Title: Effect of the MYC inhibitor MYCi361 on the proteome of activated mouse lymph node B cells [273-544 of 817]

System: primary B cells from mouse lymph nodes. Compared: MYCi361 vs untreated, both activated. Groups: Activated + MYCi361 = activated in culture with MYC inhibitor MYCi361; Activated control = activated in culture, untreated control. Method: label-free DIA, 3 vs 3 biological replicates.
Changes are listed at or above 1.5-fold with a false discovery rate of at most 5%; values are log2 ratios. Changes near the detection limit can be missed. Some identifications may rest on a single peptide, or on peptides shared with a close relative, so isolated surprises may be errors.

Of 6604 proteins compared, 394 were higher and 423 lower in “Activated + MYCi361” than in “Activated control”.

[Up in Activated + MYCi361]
gene name	log2 ratio	same direction in	q
Rigi	+0.9	3/3	0.02
Hook2	+0.9	3/3	0.03
Serpinf1	+0.9	3/3	0.05
Serpinb1a	+0.9	3/3	0.02
Rassf4	+0.9	3/3	0.02
Poc5	+0.9	3/3	0.02
Il16	+0.9	3/3	0.02
Fech	+0.9	3/3	0.02
Scamp2	+0.9	3/3	0.02
Mtss1	+0.9	3/3	0.02
Thbs1	+0.9	3/3	0.04
Ap1s2	+0.9	3/3	0.03
Hdac8	+0.9	3/3	0.03
Agap2	+0.9	3/3	0.01
Sun2	+0.9	3/3	0.04
Nr2c2	+0.9	3/3	0.02
Cisd3	+0.9	3/3	0.02
Ppp3cc	+0.9	3/3	0.02
Bicral	+0.9	3/3	0.02
Cd38	+0.9	3/3	0.03
Atf2	+0.9	3/3	0.02
Unc13d	+0.9	3/3	0.01
Lxn	+0.9	3/3	0.02
Crip1	+0.9	3/3	0.02
Slc7a1	+0.9	3/3	0.02
Gimap9	+0.9	3/3	0.04
Oas1a	+0.9	3/3	0.02
Kynu	+0.9	3/3	0.01
Znf22	+0.9	3/3	0.02
Dhrs11	+0.9	3/3	0.04
Cyp4f3	+0.9	3/3	0.03
Itih3	+0.9	3/3	0.04
Mreg	+0.9	3/3	0.02
Nsun6	+0.9	3/3	0.04
Cmah	+0.9	3/3	0.02
Rras	+0.9	3/3	0.03
Cfb	+0.9	3/3	0.02
Arhgef18	+0.9	3/3	0.02
Mov10	+0.9	3/3	0.04
Ypel5	+0.9	3/3	0.04
Thbs4	+0.9	3/3	0.03
Rubcnl	+0.9	3/3	0.03
Macrod1	+0.9	3/3	0.02
Stat5a	+0.9	3/3	0.02
Mrm1	+0.9	3/3	0.02
Comp	+0.9	3/3	0.04
Abi3	+0.9	3/3	0.02
Nipsnap1	+0.9	3/3	0.02
Kbtbd11	+0.9	3/3	0.03
Hmgxb4	+0.9	3/3	0.04
Sts	+0.9	3/3	0.02
Ago1	+0.9	3/3	0.01
Hint2	+0.9	3/3	0.03
Blvrb	+0.9	3/3	0.02
Hmcn1	+0.9	3/3	0.03
Smarca2	+0.8	3/3	0.02
Ano10	+0.8	3/3	0.02
Saysd1	+0.8	3/3	0.02
Chrac1	+0.8	3/3	0.03
Prr14	+0.8	3/3	0.04
Khnyn	+0.8	3/3	0.02
Adat1	+0.8	3/3	0.02
Calhm2	+0.8	3/3	0.03
Tspo	+0.8	3/3	0.03
H1-0	+0.8	3/3	0.04
Macroh2a2	+0.8	2/2	0.04
Crlf2	+0.8	3/3	0.02
Foxj2	+0.8	3/3	0.04
Ibtk	+0.8	3/3	0.02
Cntrob	+0.8	3/3	0.02
Sri	+0.8	3/3	0.02
Trim65	+0.8	3/3	0.02
Asrgl1	+0.8	3/3	0.02
Ap1s3	+0.8	3/3	0.02
Aldh2	+0.8	3/3	0.02
Arhgef11	+0.8	3/3	0.03
Uba7	+0.8	3/3	0.02
Ccm2	+0.8	3/3	0.03
Vamp2	+0.8	3/3	0.05
Rgs14	+0.8	3/3	0.02
Pyhin1	+0.8	3/3	0.02
Acsf2	+0.8	3/3	0.02
N4bp2	+0.8	3/3	0.03
Hba	+0.8	3/3	0.03
Acss1	+0.8	3/3	0.02
Klc4	+0.8	3/3	0.02
Aldh3a2	+0.8	3/3	0.02
Ly86	+0.8	3/3	0.02
Arrb1	+0.8	3/3	0.03
Mthfd2	+0.8	3/3	0.01
Mllt6	+0.8	3/3	0.02
Anxa1	+0.8	3/3	0.02
Slc44a1	+0.8	3/3	0.04
Ferry3	+0.8	3/3	0.03
Anxa5	+0.8	3/3	0.02
Pcyox1	+0.8	3/3	0.03
Slc25a11	+0.8	3/3	0.01
Kdsr	+0.8	3/3	0.02
Ripor2	+0.8	3/3	0.02
Cmpk2	+0.8	3/3	0.02
Chd2	+0.8	3/3	0.02
Samd9l	+0.8	3/3	0.02
Cryl1	+0.8	3/3	0.04
Cyb561d2	+0.8	3/3	0.03
Bckdha	+0.8	3/3	0.04
Prxl2a	+0.8	3/3	0.02
Setdb2	+0.8	3/3	0.03
Plbd1	+0.8	3/3	0.04
Rgl2	+0.8	3/3	0.03
Pgm2l1	+0.8	3/3	0.04
Acaa2	+0.8	3/3	0.02
Tnks1bp1	+0.8	3/3	0.02
Crocc	+0.8	3/3	0.02
Tmbim6	+0.8	3/3	0.02
Itih4	+0.8	3/3	0.04
Itga4	+0.8	3/3	0.05
H2-Q8	+0.8	3/3	0.03
Igf2	+0.8	2/2	0.03
F2	+0.8	3/3	0.03
Serpinc1	+0.8	3/3	0.03
Dpp4	+0.8	3/3	0.02
Ganc	+0.7	3/3	0.05
Sars1	+0.7	3/3	0.01
Plg	+0.7	3/3	0.05
Traf3ip3	+0.7	3/3	0.03
Cybc1	+0.7	3/3	0.02
Pfn2	+0.7	3/3	0.04
Syk	+0.7	3/3	0.02
Anxa6	+0.7	3/3	0.02
Lancl2	+0.7	3/3	0.05
Hp1bp3	+0.7	3/3	0.02
H1-1	+0.7	3/3	0.02
Lrrk2	+0.7	3/3	0.02
Pde2a	+0.7	3/3	0.02
Sfxn2	+0.7	3/3	0.04
Fcsk	+0.7	3/3	0.03

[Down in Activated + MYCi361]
gene name	log2 ratio	same direction in	q
Ppef2	-1.2	2/2	0.02
Fmnl3	-1.2	3/3	0.04
Tfrc	-1.2	3/3	0.02
Ddx43	-1.2	2/2	0.03
Cry1	-1.2	2/2	0.04
Tgoln1	-1.2	3/3	0.02
Fam3c	-1.2	3/3	0.03
Cdc34	-1.2	3/3	0.02
Lrpap1	-1.2	3/3	0.02
Hmgcs1	-1.2	3/3	0.03
Pmvk	-1.1	3/3	0.04
Tmc6	-1.1	3/3	0.03
Il4i1	-1.1	3/3	0.02
Yipf3	-1.1	3/3	0.02
Ubap2	-1.1	3/3	0.02
Tmem62	-1.1	3/3	0.02
Bet1l	-1.1	3/3	0.02
Dohh	-1.1	3/3	0.03
Hmgcr	-1.1	3/3	0.02
Prim2	-1.1	3/3	0.02
Far1	-1.1	3/3	0.03
Atpaf2	-1.1	3/3	0.05
Rpap2	-1.0	3/3	0.04
Atad2	-1.0	3/3	0.03
Asf1b	-1.0	2/2	0.02
Cdk4	-1.0	3/3	0.02
Itgb1	-1.0	3/3	0.02
Mrfap1	-1.0	3/3	0.02
Wdr6	-1.0	3/3	0.04
Sdhaf2	-1.0	3/3	0.03
Lpp	-1.0	3/3	0.01
Ttf2	-1.0	3/3	0.03
Tmed10	-1.0	3/3	0.01
Dgcr8	-1.0	3/3	0.02
Nufip2	-1.0	3/3	0.02
Atxn10	-1.0	3/3	0.02
Npat	-1.0	3/3	0.02
Tmem165	-1.0	3/3	0.02
Des	-1.0	3/3	0.04
Tsr3	-1.0	3/3	0.05
Acbd6	-1.0	3/3	0.03
Otud5	-1.0	3/3	0.02
Tcf25	-1.0	3/3	0.02
Sc5d	-1.0	2/2	0.05
Hirip3	-1.0	3/3	0.02
Jtb	-1.0	3/3	0.02
Znhit2	-1.0	3/3	0.02
Manf	-1.0	3/3	0.02
Lss	-1.0	3/3	0.04
Vps37c	-1.0	3/3	0.03
Nufip1	-1.0	3/3	0.04
Minpp1	-1.0	3/3	0.03
Ctsb	-1.0	3/3	0.03
Mrpl17	-0.9	3/3	0.02
Gcc2	-0.9	3/3	0.04
Topors	-0.9	3/3	0.03
Keap1	-0.9	3/3	0.02
Rplp2	-0.9	3/3	0.02
Csde1	-0.9	3/3	0.02
Ccdc6	-0.9	3/3	0.02
Eef1akmt4-Ece2/Eef1akmt4	-0.9	3/3	0.02
Btf3	-0.9	3/3	0.01
Pole4	-0.9	3/3	0.02
Hat1	-0.9	3/3	0.02
Kctd5	-0.9	3/3	0.05
Etnk1	-0.9	3/3	0.02
Trim26	-0.9	3/3	0.02
Tyw1	-0.9	3/3	0.03
H2-Eb1	-0.9	3/3	0.03
Gtf2h3	-0.9	3/3	0.03
Ankrd17	-0.9	3/3	0.02
Yme1l1	-0.9	3/3	0.03
Mrps6	-0.9	3/3	0.04
Ppp1r14b	-0.9	3/3	0.02
Tyms	-0.9	3/3	0.03
Pop1	-0.9	3/3	0.02
Zcchc2	-0.9	3/3	0.02
Usp34	-0.9	3/3	0.03
Rrbp1	-0.9	3/3	0.02
Rpl18	-0.9	3/3	0.02
Thap4	-0.9	3/3	0.02
Rb1	-0.9	3/3	0.04
Mvd	-0.9	3/3	0.04
Cluh	-0.9	3/3	0.02
Cdc123	-0.9	3/3	0.02
Hyou1	-0.9	3/3	0.01
Mrpl28	-0.9	3/3	0.02
Lrrc8c	-0.9	3/3	0.02
Ifitm2	-0.9	3/3	0.05
Kiaa2013	-0.9	3/3	0.02
Tomm22	-0.9	3/3	0.02
B4galt1	-0.9	3/3	0.03
Larp4	-0.9	3/3	0.02
Haus1	-0.9	3/3	0.02
Pinx1	-0.9	3/3	0.02
Egr3	-0.9	3/3	0.02
Med28	-0.8	3/3	0.02
Usp42	-0.8	3/3	0.03
Uqcc2	-0.8	3/3	0.02
Zmym1	-0.8	3/3	0.03
Eef1b	-0.8	3/3	0.02
Mrpl41	-0.8	3/3	0.02
Tpt1	-0.8	3/3	0.02
Uck2	-0.8	3/3	0.02
Lipt1	-0.8	2/2	0.03
Ccdc50	-0.8	3/3	0.01
Fbxl6	-0.8	3/3	0.03
Arfrp1	-0.8	3/3	0.03
Fbxo11	-0.8	3/3	0.03
E2f4	-0.8	3/3	0.03
Pcna	-0.8	3/3	0.02
Foxp4	-0.8	3/3	0.02
Vgll4	-0.8	3/3	0.05
Npc2	-0.8	3/3	0.03
Dusp4	-0.8	3/3	0.03
Cd83	-0.8	3/3	0.03
Tmed2	-0.8	3/3	0.02
Knop1	-0.8	3/3	0.02
Tnfrsf13c	-0.8	3/3	0.02
Ttn	-0.8	3/3	0.03
Ddx54	-0.8	3/3	0.02
Phf20l1	-0.8	3/3	0.02
Scd1	-0.8	3/3	0.02
Rwdd2b	-0.8	3/3	0.02
Eef1g	-0.8	3/3	0.02
Arid3a	-0.8	3/3	0.01
Aven	-0.8	3/3	0.02
Klhdc4	-0.8	3/3	0.02
Golga2	-0.8	3/3	0.04
Nab2	-0.8	3/3	0.02
Dctpp1	-0.8	3/3	0.02
Tspyl1	-0.8	3/3	0.04
Gemin4	-0.8	3/3	0.02
Git1	-0.8	3/3	0.03
Fundc1	-0.8	3/3	0.04
Numb	-0.8	3/3	0.02